Proteasome subunit beta type-2 (pbs-4), Caenorhabditis elegans

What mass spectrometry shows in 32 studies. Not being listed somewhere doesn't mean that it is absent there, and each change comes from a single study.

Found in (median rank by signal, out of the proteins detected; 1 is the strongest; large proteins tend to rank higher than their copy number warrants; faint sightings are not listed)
embryo — rank 280 of 1900 (1 study)
whole body — rank 460 of 4900 (10 studies, middle half 320 to 680)
gonad — rank 410 of 2500 (1 study)
dauer larva — rank 480 of 3100 (1 study)
whole organism — rank 610 of 4100 (6 studies, 280 to 1000)
whole animal — rank 650 of 4700 (4 studies, 470 to 1700)
L4 larva — rank 670 of 3800 (2 studies, 530 to 820)
whole worm — rank 410 of 1400 (1 study)
young adult — rank 770 of 4900 (3 studies, 500 to 1000)
larva — rank 650 of 3300 (1 study)
adult worm — rank 720 of 2100 (1 study)
intestine — rank 770 of 2100 (1 study)
gravid adult — rank 1000 of 3400 (1 study)

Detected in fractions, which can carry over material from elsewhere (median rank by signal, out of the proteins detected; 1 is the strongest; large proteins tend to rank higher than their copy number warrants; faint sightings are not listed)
whole-animal lysate, insoluble fraction — rank 480 of 2700 (1 study)
whole-animal lysate, soluble fraction — rank 640 of 4000 (1 study)
L4 larva, mitochondria — rank 830 of 5900 (1 study)
whole animal, insoluble fraction — rank 840 of 3900 (1 study)

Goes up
day 6 vs day 0, wild type, in insoluble protein aggregates from Caenorhabditis elegans: 1.6-fold (n=3)

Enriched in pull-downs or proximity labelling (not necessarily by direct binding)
anti-Lys48-linked polyubiquitin IP vs anti-FLAG control IP, in immunoprecipitates from wild-type Caenorhabditis elegans at day 5 of adulthood: quantified only in K48 polyUb IP (n=3)

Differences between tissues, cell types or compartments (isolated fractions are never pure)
gonad vs intestine, single-worm tissue, in Caenorhabditis elegans: 2.2-fold higher (n=6)
gonad vs intestine, tissue pooled from five worms, in Caenorhabditis elegans: 1.6-fold higher (n=4)
gonad vs intestine, in Caenorhabditis elegans: 1.9-fold higher (n=3)